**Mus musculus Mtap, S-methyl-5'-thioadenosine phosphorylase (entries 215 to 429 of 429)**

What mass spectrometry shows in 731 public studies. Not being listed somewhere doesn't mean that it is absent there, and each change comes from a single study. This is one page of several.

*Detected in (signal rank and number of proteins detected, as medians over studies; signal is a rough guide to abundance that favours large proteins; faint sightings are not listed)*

* ear dermis	no. 910 of 2000 (1 study)
* pancreatic islets	no. 1600 of 5900 (5 studies, 900 to 3100)
* liver	no. 1400 of 4900 (82 studies, middle half 1200 to 1700)
* GT1-7 cells	no. 1200 of 3700 (1 study)
* small intestine	no. 1600 of 6000 (2 studies)
* cortical GFP-negative cells	no. 1300 of 3900 (2 studies, 1100 to 1600)
* heart	no. 1300 of 3700 (32 studies, middle half 1100 to 1600)
* submandibular gland	no. 1300 of 3900 (1 study)
* quadriceps muscle	no. 1400 of 4000 (3 studies, 1000 to 2300)
* brown adipose tissue	no. 1500 of 4600 (9 studies, middle half 1200 to 1800)
* NSC-34 cells	no. 1700 of 6300 (1 study)
* blastocyst	no. 1400 of 4300 (4 studies, 1100 to 2000)
* astrocytes	no. 1800 of 6800 (2 studies, 1400 to 2200)
* ileum	no. 1300 of 3800 (2 studies, 550 to 2100)
* frontal cortex	no. 1600 of 5400 (2 studies, 1500 to 1700)
* heart infarct border zone	no. 1200 of 2900 (1 study)
* cortical thymic epithelial cells	no. 1200 of 2900 (1 study)
* skin	no. 1100 of 2600 (4 studies, 870 to 1400)
* Hoxb8-FL cells	no. 1100 of 2600 (1 study)
* spermatocytes	no. 1900 of 7000 (1 study)
* LSK hematopoietic stem and progenitor cells	no. 880 of 1500 (1 study)
* intestine	no. 1800 of 6000 (4 studies, 1200 to 3400)
* ascites	no. 870 of 1500 (2 studies, 590 to 1200)
* blood plasma	no. 1100 of 2400 (1 study)
* testis	no. 1700 of 5500 (8 studies, middle half 1400 to 1900)
* olfactory bulb	no. 1600 of 4800 (2 studies, 1500 to 1700)
* dorsal root ganglion	no. 2100 of 7900 (3 studies, 1900 to 2200)
* alveolar macrophages	no. 1500 of 4000 (1 study)
* bone marrow	no. 2100 of 7600 (2 studies, 1700 to 2400)
* prostate	no. 1300 of 3100 (2 studies, 1100 to 1500)
* MIN6 cells	no. 1800 of 5600 (2 studies, 1700 to 1800)
* AML cells	no. 1800 of 5600 (1 study)
* back skin dermis	no. 1000 of 1900 (1 study)
* thalamus	no. 2200 of 8800 (1 study)
* hepatocytes	no. 1700 of 4900 (4 studies, 530 to 4400)
* cerebellum	no. 1600 of 4500 (10 studies, middle half 1200 to 2100)
* bone marrow inflammatory monocytes	no. 2000 of 6700 (1 study)
* cortex	no. 1600 of 4200 (3 studies, 1500 to 2500)
* macrophages	no. 1900 of 5500 (2 studies, 480 to 3200)
* alveolar type 2 cells	no. 1500 of 3700 (1 study)
* ventral tegmental area	no. 1500 of 3200 (1 study)
* kidney tubules	no. 2000 of 6100 (2 studies, 1800 to 2200)
* spinal cord macrophages	no. 2400 of 8400 (1 study)
* tendon	no. 1400 of 3000 (2 studies, 1300 to 1500)
* cecum	no. 1700 of 4200 (1 study)
* colon	no. 1600 of 3700 (10 studies, middle half 1300 to 1800)
* calvaria	no. 1800 of 4600 (1 study)
* forearm bone	no. 2100 of 6400 (1 study)
* cortical neurons (Mus musculus with West Nile virus)	no. 1800 of 4800 (1 study)
* blood myeloid cells	no. 2100 of 6000 (1 study)
* tibialis anterior muscle	no. 1500 of 3000 (1 study)
* oocytes and preimplantation embryos	no. 1400 of 2600 (1 study)
* glomerular endothelial cells	no. 1700 of 4000 (1 study)
* saliva	no. 1400 of 2700 (1 study)
* colon epithelial cells	no. 2200 of 6200 (2 studies, 200 to 4100)
* cerebrospinal fluid	no. 1200 of 1800 (1 study)
* kidney cortex	no. 1100 of 1700 (1 study)
* neural retina	no. 2200 of 6200 (2 studies, 1800 to 2500)
* kidney (Mus musculus with Mouse kidney parvovirus)	no. 1300 of 2100 (1 study)
* hippocampal neurons	no. 2400 of 7300 (2 studies, 1500 to 3300)
* cortico-hippocampal neurons	no. 1700 of 3800 (1 study)
* cortical neurons	no. 2200 of 5800 (6 studies, 1500 to 2700)
* pulmonary artery smooth muscle cells	no. 1300 of 2200 (1 study)
* bone marrow-derived dendritic cells	no. 1500 of 2900 (2 studies, 1400 to 1700)
* sperm	no. 2000 of 4600 (2 studies, 1900 to 2100)
* brain	no. 2200 of 5700 (36 studies, middle half 1900 to 2500)
* distal colon	no. 2300 of 6000 (1 study)
* soleus muscle	no. 2100 of 4900 (4 studies, 930 to 2900)
* femur	no. 2300 of 6200 (1 study)
* intestinal crypts	no. 1800 of 3800 (2 studies, 1500 to 2100)
* muscle-tendon junction	no. 1700 of 3400 (1 study)
* monocytic MDSCs	no. 1300 of 1900 (1 study)
* bone marrow monocytes	no. 1900 of 4100 (1 study)
* hippocampus	no. 2200 of 5100 (22 studies, middle half 2000 to 2600)
* intestinal epithelial cells	no. 2600 of 7300 (1 study)
* small intestine epithelium	no. 2000 of 4200 (2 studies, 1800 to 2200)
* circle of Willis	no. 2000 of 4000 (1 study)
* Th17 cells	no. 2100 of 4600 (2 studies, 590 to 3600)
* pelvis	no. 2500 of 6100 (1 study)
* Hoxb8-derived neutrophils	no. 2000 of 3900 (1 study)
* bone marrow-derived dendritic cells (Mus musculus with Murine coronavirus)	no. 1600 of 2600 (1 study)
* corpus callosum	no. 2300 of 5100 (2 studies, 1700 to 2900)
* jejunum	no. 2400 of 5400 (3 studies, 780 to 2800)
* hypothalamus	no. 2600 of 6300 (5 studies, 1100 to 3900)
* proximal colon	no. 2600 of 5900 (1 study)
* gastric epithelial cells	no. 2200 of 4400 (1 study)
* diaphragm	no. 2700 of 6100 (1 study)
* blood basophils	no. 2100 of 3700 (1 study)
* striatum	no. 2800 of 6100 (6 studies, 1100 to 3600)
* lung neutrophils	no. 2300 of 3800 (1 study)
* mammary xenograft tumor (Homo sapiens with Mus musculus)	no. 3500 of 8100 (1 study)
* retina	no. 2800 of 5300 (6 studies, 1700 to 3400)
* cerebral cortex	no. 3100 of 5600 (10 studies, middle half 1800 to 3200)
* prefrontal cortex	no. 3300 of 6200 (3 studies, 2500 to 4000)
* primary neurons	no. 4100 of 9200 (1 study)
* round spermatids	no. 3400 of 6100 (2 studies, 2900 to 3900)
* forebrain excitatory neurons	no. 3100 of 4700 (1 study)
* bone marrow neutrophils	no. 2900 of 4200 (1 study)
* lung fibroblasts	no. 3900 of 7100 (1 study)

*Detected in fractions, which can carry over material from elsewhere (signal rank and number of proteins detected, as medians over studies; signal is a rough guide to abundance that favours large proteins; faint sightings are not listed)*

* cancer-associated fibroblasts, culture medium	no. 71 of 3400 (1 study)
* MC38 cells, culture medium	no. 78 of 1800 (1 study)
* mesothelial cells, cytosol	no. 170 of 4200 (1 study)
* embryonic fibroblasts, cytoplasm	no. 130 of 2000 (1 study)
* C2C12 cells, cytoplasm	no. 320 of 6900 (1 study)
* small intestinal epithelial cells, cytosol	no. 270 of 4900 (1 study)
* 9091 pancreatic cancer cells, culture medium	no. 240 of 2700 (1 study)
* 4T1 cells, extracellular vesicles	no. 160 of 1100 (1 study)
* 4T1 cells, big extracellular vesicles	no. 140 of 620 (1 study)
* pancreatic cancer cells, culture medium	no. 320 of 2800 (1 study)
* pancreatic cancer cell lines, culture medium	no. 160 of 650 (1 study)
* brain microvessels, microvascular fragments	no. 670 of 9100 (1 study)
* hepatic stellate cells, cytosol	no. 400 of 3100 (1 study)
* embryonic fibroblasts, culture medium	no. 240 of 1000 (1 study)
* iKras PDAC cells, OOPS organic phase	no. 390 of 2600 (1 study)
* cultured cancer cell lines, extracellular vesicles	no. 310 of 1400 (1 study)
* astrocytes, culture medium	no. 540 of 3400 (1 study)
* embryonic stem cells, nucleus	no. 600 of 4200 (1 study)
* dermal microvascular endothelial cells, extracellular vesicles	no. 560 of 3300 (1 study)
* iKras PDAC cells, RNA-bound proteins (OOPS interface)	no. 450 of 2200 (1 study)
* 3T3-J2 fibroblasts, culture medium	no. 320 of 1100 (1 study)
* embryonic stem cells, cytosol	no. 580 of 3300 (1 study)
* bone marrow, cytoplasm	no. 920 of 7300 (1 study)
* reprogrammed hepatocytes, culture medium	no. 470 of 1700 (1 study)
* MH-S cells, extracellular vesicles	no. 760 of 4300 (1 study)
* embryonic fibroblasts, membranes	no. 720 of 3700 (1 study)
* induced regulatory T cells, cell surface	no. 620 of 2400 (1 study)
* SCLC cells, extracellular vesicles	no. 660 of 2300 (1 study)
* stem cells, chromatin	no. 900 of 4300 (1 study)
* embryonic stem cells, chromatin	no. 1200 of 7900 (1 study)
* epiblast stem cells, chromatin	no. 900 of 4000 (1 study)
* frontal cortex, synaptosomes	no. 780 of 3000 (1 study)
* early differentiated embryonic stem cells, chromatin	no. 960 of 4200 (1 study)
* heart left ventricle, soluble fraction	no. 970 of 3800 (1 study)
* lung, extracellular vesicles	no. 950 of 3600 (1 study)
* gastrocnemius muscle, soluble fraction	no. 1000 of 4300 (1 study)
* liver, post-nuclear supernatant	no. 980 of 3800 (1 study)
* pancreas, soluble fraction	no. 1000 of 4000 (1 study)
* mesothelial cells, membranes	no. 1300 of 6000 (1 study)
* primary myoblasts, cytoplasm	no. 1100 of 3800 (1 study)
* liver, cytoplasm	no. 1500 of 6600 (1 study)
* brain endothelial cells, extracellular vesicles	no. 1300 of 4900 (1 study)
* gonadal white adipocytes, culture medium	no. 1500 of 6900 (1 study)
* small intestinal epithelial cells, membranes	no. 1500 of 6400 (1 study)
* C2C12 cells, nucleus	no. 1600 of 5800 (1 study)
* hippocampus, cytosol	no. 2200 of 7800 (1 study)
* bone marrow, membranes	no. 2500 of 8900 (1 study)

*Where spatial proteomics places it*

* cytosol	E14TG2a cells
* cytoplasm	liver

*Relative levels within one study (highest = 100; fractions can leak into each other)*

* mesangial cells 100, podocytes 15, glomerular endothelial cells 10
* thymus 100, spleen 63, lung 29, kidney 19
* 4-cell embryo 100, late 2-cell embryo 92, morula 91, 8-cell embryo 90, down to blastocyst 39
* BV-2 cells 100, cultured microglia 43, microglia 35
* stomach 100, heart 82, liver 76, subcutaneous white adipose tissue 73, down to brain 29
* sciatic nerve 100, dorsal spinal cord 49, paw skin 29, dorsal root ganglion 28
* fractions of neural stem cells: cytosol 100, whole 51, nucleus 5
* tectum 100, cerebellum 93, septum 79, striatum 68, down to olfactory bulb 47
* fractions of 4T1 cells: large extracellular vesicles 100, small extracellular vesicles 88, 2800 g pellet 72, blebbisomes 43, down to motile vesicles 19

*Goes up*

* low-quality vs standard-quality feeder layer, medium at 6 h [conditioned medium of lethally irradiated mouse 3T3-J2 fibroblast feeder cells]: 1.6× (n=3)
* trametinib plus nintedanib (3 days) vs untreated [secreted proteins in concentrated culture supernatant of mouse 9091 pancreatic cancer cells]: 2.2× (n=3)
* TLR9 ligand added vs none, in wild-type B cells stimulated with anti-IgM and anti-CD40 [splenic CD23+ B cells from mice, purified and stimulated in vitro]: 1.3× (n=4)
* TLR9 ligand added vs none, in Rock1 knockout B cells stimulated with anti-IgM and anti-CD40 [splenic CD23+ B cells from mice, purified and stimulated in vitro]: 1.4× (n=4)
* Candida albicans infection (5 days) vs PBS injection [flow-sorted bone marrow neutrophils of adult mice]: 2.4× (n=3)
* leukemia with heterozygous mutant IL7R vs control pro/pre-B cells [sorted CD45-intermediate B220-intermediate IgM-negative pro- and pre-B cell precursors from bone marrow of mice]: 2.5× (n=3)
* leukemia with homozygous mutant IL7R vs control pro/pre-B cells [sorted CD45-intermediate B220-intermediate IgM-negative pro- and pre-B cell precursors from bone marrow of mice]: 2× (n=3)
* day 3 vs day 0 of reprogramming, CYLD-deficient [mouse embryonic fibroblasts and early iPSC colonies during reprogramming with Yamanaka factors]: 1.9× (n=3)
* Dmxl1 and Dmxl2 double knockout vs control sgRNA [conditioned Opti-MEM medium (secretome) of doxycycline-induced Cas9 mouse embryonic fibroblasts]: 2.2× (n=5)
* Lsd1 knockout vs wild type [mouse CCE embryonic stem cells]: 1.4× (n=4)
* heterozygous Chchd10 mutant knock-in vs wild type [heart tissue of mice]: 1.3× (n=4)
* unilateral ureteral obstruction vs sham operation [kidney of adult mice]: 1.7× (n=5)
* Fbxl4 knockout vs wild type [liver of 1-year-old mice]: 1.5× (n=3)
* hepatocyte-specific Atg7 knockout vs control [cytoplasmic fraction of livers from 3-month-old C57BL/6 mice]: 2.4×
* hepatocyte Atg7 knockout with p62 S351A vs control [cytoplasmic fraction of livers from 3-month-old C57BL/6 mice]: 1.9×
* R3327-5'A cell injection (lung metastases) vs PBS injection [tumor interstitial fluid from lungs of adult mice]: 2.9× (n=5)
* Ndufs4 knockout vs non-targeting control [allograft tumors of mouse melanoma cells grown in C57BL/6 mice]: 1.6× (n=4)

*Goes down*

* blastocyst vs full-grown oocyte [blastocysts from C57BL/6J female x PWK/PhJ male mice, cultured in vitro from 8-cell embryos vs full-grown oocytes of C57BL/6J female mice]: 2.6× (n=2)
* wild-type C. rodentium-attached cells (6 dpi) vs uninfected [EpCAM+ colonic epithelial cells sorted from distal colon of C57BL/6 mice]: 1.7× (n=3)
* CRM12 C. rodentium-attached cells (6 dpi) vs uninfected [EpCAM+ colonic epithelial cells sorted from distal colon of C57BL/6 mice]: 1.6× (n=3)
* CYLD-deficient vs wild-type, day 3 of reprogramming [mouse embryonic fibroblasts and early iPSC colonies during reprogramming with Yamanaka factors]: 2× (n=3)
* CYLD-deficient vs wild-type, day 4 of reprogramming [mouse embryonic fibroblasts and early iPSC colonies during reprogramming with Yamanaka factors]: 1.8× (n=3)
* 4 weeks high-fat diet then 4 weeks chow vs 8 weeks regular chow [epididymal visceral white adipose tissue of mice]: 1.8× (n=5)
* COX10 knockout vs wild type [gastrocnemius muscle of adult male mice]: 1.5× (n=3)
* day 4 neutrophils vs day 0 progenitors, control cells [neutrophils differentiated from mouse Hoxb8 cells for 4 days vs mouse Hoxb8 cell-derived progenitors, before differentiation]: 2.9× (n=3)
* wild-type Citrobacter rodentium infection vs uninfected [intestinal epithelial cells isolated from the colon of mice]: 1.5× (n=2)
* p62 T352A knock-in vs p62 wild type, both with hepatocyte Atg7 knockout [cytoplasmic fraction of livers from 3-month-old C57BL/6 mice]: 1.7×
* tirapazamine-resistant subline (kept in 5 µM tirapazamine) vs parental line [mouse MH22a hepatoma cells]: 1.5× (n=3)
* E15.5 vs E14 [neocortex lysate of CD-1 mice]: 1.6× (n=3)
* valinomycin vs vehicle [mouse NIH-3T3 fibroblasts]: 1.7× (n=3)
* activated (CD11a-positive) vs control (CD11a-negative) CD4+ T cells, in wild-type mice [flow-sorted splenic CD4+ T cells from Plasmodium chabaudi-infected mice at day 6 of infection]: 1.9× (n=3)
* activated (CD11a-positive) vs control (CD11a-negative) CD4+ T cells, in P2rx7 knockout mice [flow-sorted splenic CD4+ T cells from Plasmodium chabaudi-infected mice at day 6 of infection]: 2.1× (n=3)

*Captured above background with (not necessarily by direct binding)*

* PROX1 pull-down vs IgG control, with benzonase [benzonase-treated chromatin immunoprecipitates from formaldehyde-crosslinked liver of C57BL/6N mice]: quantified only in PROX1 (n=4)
* APEX2-CCNF biotinylation with biotin-phenol vs without biotin-phenol [streptavidin pull-downs from mouse N2a cells stably expressing myc-APEX2-CCNF]: 2.2× (n=3)
* TMEM192-3xHA anti-HA LysoIP vs untagged background, cells expressing human APOE3 [anti-HA lysosome immunoprecipitates from mouse Neuro-2a neuroblastoma cells]: 18× (n=3)
* Anxa1-Cre APEX2 pull-down vs Cre-negative control, Lrrk2 G2019S vehicle [streptavidin pull-downs of APEX2-biotinylated proteins from the striatum of adult mice with Anxa1-Cre-targeted dopamine axons]: 7.4× (n=3)

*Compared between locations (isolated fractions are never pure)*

* MoVes vs small EVs [extracellular vesicles from mouse 4T1 breast cancer cells]: 4.1× lower (n=3)
* MoVes vs large EVs [extracellular vesicles from mouse 4T1 breast cancer cells]: 6× lower (n=3)
* brain capillary fraction vs whole brain lysate [Mus musculus]: 1.6× lower (n=4)
* isolated brain endothelial cells vs full brain tissue [Mus musculus]: 2.1× higher (n=4)
* cerebellum vs frontal cortex [Mus musculus]: 1.8× higher (n=8)
* dorsal spinal cord vs dorsal root ganglia [Mus musculus]: 1.7× higher (n=6)
* RFP-positive vs reporter-negative cells [FACS-sorted cells from mouse embryonic stem cell-derived gastruloids]: 1.5× lower (n=3)
* kidney vs brain [Mus musculus]: 1.6× higher (n=2)
* left atrium vs left ventricle [heart tissue of mice]: 1.6× lower (n=3)
* liver vs brain [Mus musculus]: 1.5× higher (n=2)
* liver vs brain [Mus musculus]: 1.6× higher (n=2)
* lung vs liver, ZT7 [Mus musculus nuclear extract]: 1.9× higher (n=3)
* mesangial cells vs endothelial cells [Mus musculus]: 9.7× higher (n=5)
* nucleus vs whole cell input [mouse neural stem cells]: 10× lower (n=4)
* nucleus vs cytosol [mouse neural stem cells]: 20× lower (n=4)
* epithelial cell-enriched fraction vs whole jejunum tissue [Mus musculus]: 2.7× lower (n=9)
* TIS vs parental cell lysate [Mus musculus T-cell blasts]: 1.8× lower (n=3)
* exosomes vs parental cell lysate [Mus musculus T-cell blasts]: 7× lower (n=3)
* TIS vs parental cell lysate [Mus musculus T-cell blasts]: 3.2× lower (n=3)
* exosomes vs parental cell lysate [Mus musculus T-cell blasts]: 2.2× lower (n=3)
* tendon vs muscle-tendon junction [soleus muscle of mice, dissected into parts]: 1.7× higher (n=4)